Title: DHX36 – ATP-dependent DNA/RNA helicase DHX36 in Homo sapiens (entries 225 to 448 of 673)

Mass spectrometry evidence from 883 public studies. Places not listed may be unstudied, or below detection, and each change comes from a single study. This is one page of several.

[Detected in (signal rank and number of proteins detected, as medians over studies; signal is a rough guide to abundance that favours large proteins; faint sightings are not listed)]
• lymphoma cell lines  #2300 of 9100 (1 study)
• JeKo-1 cells  #1800 of 5500 (1 study)
• U2OS cells  #2000 of 6400 (15 studies, middle half 1600 to 2500)
• iPSC-derived astrocytes  #2000 of 6900 (3 studies, 2000 to 2700)
• MelJuSo cells  #1800 of 5000 (2 studies, 1600 to 1900)
• HaCaT cells (Homo sapiens with Human alphaherpesvirus 1)  #1900 of 5800 (1 study)
• pelvis bone marrow  #1900 of 5500 (1 study)
• iPSC-derived cardiomyocyte differentiation culture  #1700 of 4400 (1 study)
• RKO cells  #1900 of 5600 (8 studies, middle half 1800 to 2100)
• anterior lens capsule  #1900 of 5500 (1 study)
• A2780 cells  #2200 of 7300 (3 studies, 1400 to 3100)
• trophectoderm-like cells  #2400 of 8600 (1 study)
• SW1990 cells  #2100 of 7000 (1 study)
• Caco-2 cells (Homo sapiens with Severe acute respiratory syndrome coronavirus 2)  #1800 of 5100 (4 studies, 1100 to 2400)
• fibroblasts  #2100 of 7000 (4 studies, 1000 to 3100)
• cerebral organoids  #2000 of 6100 (7 studies, 1700 to 4300)
• colon organoids  #2200 of 7500 (1 study)
• N/TERT-1 keratinocytes  #2100 of 6900 (1 study)
• OCI-AML5 cells  #2000 of 5900 (1 study)
• RPMI-8226 cells  #2000 of 6200 (2 studies, 1100 to 2900)
• OE33 cells  #1700 of 4600 (2 studies, 1100 to 2400)
• EOL-1 cells  #2000 of 5900 (1 study)
• VM-Cub-1 cells  #1300 of 2400 (1 study)
• cardiac organoids  #1900 of 5200 (2 studies, 1500 to 2200)
• iPSC-derived cortical neurons  #1900 of 5500 (2 studies, 1300 to 2500)
• iPSC-derived astrocytes (Homo sapiens with JC polyomavirus)  #2300 of 7600 (1 study)
• induced neurons  #2100 of 6700 (4 studies, 570 to 2500)
• melanoma  #2300 of 7400 (2 studies, 2200 to 2300)
• A549 cells (Homo sapiens with Severe acute respiratory syndrome coronavirus 2)  #1700 of 4100 (4 studies, 1400 to 2400)
• MCF-7 cells  #1900 of 5000 (27 studies, middle half 1500 to 2200)
• Expi293F cells  #1500 of 3400 (1 study)
• craniopharyngioma  #1900 of 5300 (1 study)
• HEK293 cells  #2100 of 6400 (41 studies, middle half 1600 to 2400)
• MRC-5 cells  #1800 of 4700 (2 studies, 1200 to 2400)
• KCNR cells  #2500 of 8700 (1 study)
• skin  #1800 of 4700 (3 studies, 1800 to 3500)
• Panc-1 cells  #2200 of 6600 (5 studies, 1400 to 2600)
• MCF10A cells  #2300 of 7200 (5 studies, 820 to 3300)
• Kasumi-1 cells  #1900 of 5200 (2 studies, 1900 to 2000)
• MAST109 cells  #2500 of 8700 (1 study)
• OCI-AML2 cells  #1900 of 5200 (2 studies, 1800 to 2100)
• retinal pigment epithelium  #2300 of 7100 (1 study)
• RD cells  #2400 of 7700 (2 studies, 2200 to 2600)
• H1975 cells  #1500 of 3000 (1 study)
• SKOV3-IP1 cells  #2200 of 6300 (1 study)
• UT-7 cells  #2100 of 5900 (1 study)
• AML cells  #2000 of 5700 (3 studies, 1500 to 2300)
• pluripotent stem cell-derived neurons  #1700 of 4100 (1 study)
• T-REx-293 cells  #2300 of 7100 (2 studies, 2200 to 2400)
• U251 cells  #2200 of 6600 (2 studies, 1700 to 2800)
• ARPE-19 cells  #2200 of 6600 (2 studies, 1500 to 2900)
• CHLA-266 cells  #1400 of 2700 (1 study)
• SK-N-BE(2)-C cells  #1900 of 4700 (1 study)
• endothelial cells  #1800 of 4300 (1 study)
• T2 cells  #1900 of 4700 (1 study)
• NBL-S cells  #1700 of 3900 (1 study)
• NLF cells  #1700 of 3600 (1 study)
• pancreatic neuroendocrine neoplasm  #2300 of 7000 (1 study)
• MFM223 and MDA-MB-231 cells  #2300 of 6900 (1 study)
• CD4+ T cells  #2400 of 7700 (2 studies, 2200 to 2600)
• liver sinusoidal endothelial cells  #2300 of 6800 (1 study)
• glioma stem cells  #2300 of 7000 (3 studies, 1800 to 2500)
• CD34+ hematopoietic stem/progenitor cells  #2300 of 7000 (1 study)
• HFF-1 cells (Homo sapiens with Human betaherpesvirus 5)  #2000 of 5100 (1 study)
• SK-OV-3 cells  #1800 of 4400 (2 studies, 1600 to 2100)
• 2-cell embryo  #2200 of 6100 (1 study)
• PLB-985 cells  #2200 of 5900 (1 study)
• glioblastoma cells  #2300 of 6800 (4 studies, 990 to 4400)
• SCC61 cells  #1600 of 3300 (1 study)
• WPMY-1 cells  #1600 of 3100 (1 study)
• H460 cells  #1900 of 4800 (2 studies, 1900 to 2000)
• SK-MEL-2 cells  #2300 of 6600 (1 study)
• PeTa cells  #1700 of 3700 (1 study)
• Mast97 cells  #2600 of 8700 (1 study)
• EBC-1 cells  #2400 of 7100 (1 study)
• HFFF2 cells  #2300 of 6700 (1 study)
• Caco-2 cells  #2100 of 5200 (5 studies, 1100 to 2400)
• T47D cells  #2200 of 5700 (4 studies, 810 to 2400)
• PC-3 and PC-3M cells  #1500 of 2600 (1 study)
• mature monocyte-derived dendritic cells  #1800 of 3800 (1 study)
• Huh7 cells (Homo sapiens with MERS coronavirus)  #2400 of 6900 (1 study)
• differentiated neural progenitor cells  #2200 of 5900 (1 study)
• MOLM-13 cells  #2200 of 5800 (3 studies, 1700 to 2400)
• H1299 cells  #2500 of 7300 (3 studies, 1700 to 2700)
• BJ fibroblasts  #1500 of 2500 (1 study)
• RPTEC/TERT1 cells  #1700 of 3300 (2 studies, 1600 to 1800)
• NB4 cells  #2000 of 4900 (2 studies, 1800 to 2300)
• MKL-1 cells (Homo sapiens with Merkel cell polyomavirus)  #1800 of 3900 (1 study)
• SKM-1 cells  #2300 of 6000 (1 study)
• pericytes  #2400 of 6500 (1 study)
• SK-BR-3 cells  #2200 of 5600 (3 studies, 870 to 2500)
• pancreatic duct-like organoids  #2100 of 5200 (2 studies, 1900 to 2300)
• keratinocytes  #1900 of 4200 (3 studies, 1700 to 2400)
• H1944 cells  #1500 of 2700 (1 study)
• HUVEC-CS cells  #2300 of 5900 (1 study)
• pancreas  #2000 of 4500 (3 studies, 1000 to 3700)
• LPS141 cells  #2400 of 6600 (1 study)
• RPE1 cells  #2000 of 4600 (3 studies, 1900 to 2400)
• LUHMES cells  #2000 of 4700 (2 studies, 1700 to 2400)
• trophoblast stem cells  #2200 of 5200 (2 studies, 1200 to 3100)
• bronchial epithelial cells (Homo sapiens with Severe acute respiratory syndrome coronavirus 2)  #2200 of 5400 (1 study)
• 143B cells  #2000 of 4500 (1 study)
• iPSC-derived endothelial cells  #2500 of 6700 (1 study)
• bone marrow mesenchymal stromal cells  #2300 of 5800 (1 study)
• glioblastoma stem cells  #1800 of 3400 (1 study)
• HEK293A cells  #2000 of 4400 (1 study)
• lung  #3000 of 9800 (2 studies, 2600 to 3400)
• SW1463 cells  #2800 of 8600 (1 study)
• OCI-AML3 cells  #2000 of 4300 (3 studies, 1800 to 2500)
• Patu-T cells  #1600 of 2800 (1 study)
• HUVEC  #2500 of 6500 (5 studies, 1900 to 3900)
• SeAx cells  #1800 of 3500 (1 study)
• lung tumor  #2500 of 6600 (3 studies, 2400 to 3800)
• esophagus  #2400 of 5900 (2 studies, 2300 to 2400)
• OECM-1 cells  #2500 of 6700 (1 study)
• SNU-387 cells  #2500 of 6300 (2 studies, 1300 to 3600)
• bronchial epithelial cells  #2300 of 5500 (1 study)
• HMC3 cells  #2800 of 8100 (2 studies, 2300 to 3300)
• CCRF-CEM cells  #1900 of 3600 (1 study)
• HPAF-II cells  #2200 of 4900 (1 study)
• 451Lu cells  #2000 of 4000 (1 study)
• pancreatic stellate cells  #2000 of 4200 (1 study)
• peripheral blood AML blasts  #2300 of 5500 (1 study)
• vertebra bone marrow  #2300 of 5400 (1 study)
• VCaP cells  #2500 of 6300 (2 studies, 1900 to 3100)
• WM-266-4 cells  #1600 of 2500 (1 study)
• bone marrow plasma cells  #2100 of 4400 (2 studies, 1500 to 2700)
• N/TERT keratinocytes  #2200 of 4700 (1 study)
• neural progenitor cells  #2700 of 7300 (3 studies, 1800 to 2800)
• H4 neuroglioma cells  #1800 of 3500 (1 study)
• bronchial epithelial cells (Homo sapiens with Severe acute respiratory syndrome-related coronavirus)  #2300 of 5400 (1 study)
• HK-2 cells  #2200 of 4600 (2 studies, 1800 to 2500)
• ME-1 cells  #2400 of 5800 (1 study)
• BT-474 cells  #2400 of 5800 (4 studies, 660 to 3600)
• P12-ICHIKAWA cells  #1800 of 3300 (1 study)
• dermal fibroblasts  #2400 of 5800 (7 studies, 1600 to 3000)
• H441 cells  #2800 of 7700 (2 studies, 2500 to 3100)
• cortical plate  #1600 of 2600 (1 study)
• iPSC-derived cardiomyocytes  #2600 of 6400 (4 studies, 1800 to 3700)
• peripheral blood mononuclear cells  #2500 of 6300 (3 studies, 2300 to 3600)
• neural stem cell spheroids  #1700 of 2600 (1 study)
• fibroblasts (Homo sapiens with human cytomegalovirus)  #2600 of 6600 (1 study)
• double-positive cells  #2500 of 5800 (1 study)
• MOLT-16 cells  #1900 of 3400 (1 study)
• MEG-01 cells  #2800 of 7300 (2 studies, 1900 to 3600)
• perirhinal cortex  #2300 of 4900 (1 study)
• PEER cells  #1900 of 3400 (1 study)
• prostate cancer cells  #3000 of 8400 (2 studies, 2400 to 3600)
• pancreatic cancer cells  #2800 of 7000 (2 studies, 2100 to 3400)
• OMM2.5 cells  #1900 of 3400 (1 study)
• A549-ACE2 cells (Homo sapiens with Severe acute respiratory syndrome-related coronavirus)  #2500 of 5700 (1 study)
• MDA-MB-231 cells  #2500 of 5800 (20 studies, middle half 2100 to 3000)
• AsPC-1 cells  #2700 of 6700 (1 study)
• AMO-1 cells  #2400 of 5300 (1 study)
• Huh7 cells  #2900 of 7400 (9 studies, middle half 2700 to 3800)
• HCT116 cells  #2600 of 6000 (25 studies, middle half 2100 to 3300)
• Huh1 cells  #2600 of 5900 (2 studies, 1600 to 3600)
• placenta barrier model  #2800 of 7000 (1 study)
• astrocytes (Homo sapiens with Severe acute respiratory syndrome coronavirus 2)  #2500 of 5600 (1 study)
• LNCaP AI cells  #2800 of 6700 (1 study)
• OVCAR-8 cells  #2700 of 6300 (2 studies, 1500 to 3900)
• DLD-1 cells  #2200 of 4200 (8 studies, middle half 1900 to 2400)
• neurons  #2600 of 5800 (1 study)
• Huh7 cells (Homo sapiens with Severe acute respiratory syndrome coronavirus 2)  #2600 of 5900 (2 studies, 2400 to 2800)
• HEK293 Flp-In cells  #3100 of 8400 (1 study)
• teratoma  #2000 of 3400 (1 study)
• dermal lymphatic endothelial cells  #2300 of 4600 (1 study)
• HPB-ALL cells  #1900 of 3200 (1 study)
• SUIT-2 cells  #1700 of 2500 (1 study)
• CHME3 cells  #2100 of 3800 (1 study)
• AC16 cells  #2700 of 6500 (2 studies, 2500 to 3000)
• monocytes  #2100 of 3900 (1 study)
• EGI-1 cells  #2600 of 5800 (1 study)
• A431/CCKBR cells  #2000 of 3500 (1 study)
• astrocytes (Homo sapiens with Human immunodeficiency virus 1 with Severe acute respiratory syndrome coronavirus 2)  #2500 of 5600 (1 study)
• hepatic stellate cells  #2700 of 6400 (1 study)
• T cells  #2300 of 4400 (5 studies, 1900 to 3600)
• skin organoid epidermis  #2900 of 7100 (1 study)
• synovial fibroblasts  #2600 of 6000 (1 study)
• umbilical vein endothelial cells  #2600 of 5900 (3 studies, 2400 to 2900)
• KGN cells  #2200 of 4100 (3 studies, 1300 to 2800)
• MNT-1 cells  #2600 of 5800 (2 studies, 2300 to 3000)
• peripheral blood leukemia cells  #2600 of 5600 (3 studies)
• HBEC3-KT cells  #2400 of 4600 (1 study)
• HCT-15 cells  #2500 of 5400 (1 study)
• trophectoderm stem cells  #1900 of 3000 (1 study)
• CA1 region of hippocampus  #2500 of 5300 (1 study)
• telencephalic organoids  #2700 of 5900 (1 study)
• naive T cells  #2600 of 5400 (1 study)
• colon goblet cells  #2900 of 6800 (1 study)
• RT-112 cells  #1800 of 2600 (1 study)
• cortical organoids  #2400 of 4900 (4 studies, 2100 to 3000)
• 2102Ep cells  #2000 of 3200 (1 study)
• pericytes (Homo sapiens with Human immunodeficiency virus 1 with Severe acute respiratory syndrome coronavirus 2)  #2800 of 6500 (1 study)
• exocrine pancreas  #2700 of 5800 (2 studies, 2200 to 3200)
• BeWo b30 cells  #2200 of 4000 (1 study)
• SW48 cells  #2100 of 3400 (1 study)
• iPSC-derived midbrain progenitor cells  #2900 of 6700 (1 study)
• brain microvascular endothelial cells  #2500 of 4900 (5 studies, 2100 to 2700)
• BT40 cells  #2400 of 4600 (1 study)
• pericytes (Homo sapiens with Severe acute respiratory syndrome coronavirus 2)  #2900 of 6500 (1 study)
• iPSC-derived microglia  #2900 of 6700 (2 studies, 1700 to 4100)
• mobilized peripheral blood CD34+ cells  #3300 of 8300 (1 study)
• patient-derived tumoroids  #2900 of 6600 (1 study)
• bone marrow stromal stem cells  #2200 of 3700 (1 study)
• brainstem organoids  #2000 of 3000 (1 study)
• NIH:OVCAR-3 cells  #2500 of 4900 (1 study)
• iPSC-derived macrophages  #3500 of 9100 (1 study)
• stem cell-derived islets  #2500 of 4700 (1 study)
• breast tumor  #2500 of 4900 (3 studies, 2400 to 3300)
• transplanted colon organoids  #2500 of 4700 (1 study)
• pancreatic islets  #3000 of 6900 (1 study)
• skeletal muscle myotubes  #2100 of 3400 (2 studies, 2100 to 2200)
• astrocytes  #2500 of 4800 (2 studies, 2400 to 2700)
• HD-MB03 cells  #2400 of 4300 (2 studies, 2200 to 2600)
• head and neck squamous cell carcinoma tumor  #3500 of 9200 (1 study)
• memory T cells  #2700 of 5500 (1 study)
• CD4+ CAR-T cells  #2600 of 5100 (1 study)
• meibomian gland carcinoma cells  #2300 of 3800 (1 study)
• granulosa cells  #2500 of 4600 (3 studies, 2100 to 3700)
• iPSC-derived dopaminergic neurons  #3400 of 8800 (1 study)
• OKF6/TERT1 cells  #2400 of 4100 (1 study)
• activated CD4+ T cells  #2200 of 3400 (1 study)
• MDA-MB-415 cells  #2400 of 4000 (1 study)